## Felis catus LRRC57 (Leucine rich repeat containing 57)

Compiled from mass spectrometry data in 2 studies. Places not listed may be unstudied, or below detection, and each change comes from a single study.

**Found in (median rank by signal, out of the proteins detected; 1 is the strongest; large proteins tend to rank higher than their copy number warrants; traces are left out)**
* renal cortex — rank 690 of 2600 (1 study)
* renal medulla — rank 1000 of 2400 (1 study)
* oocytes — rank 1400 of 3200 (1 study)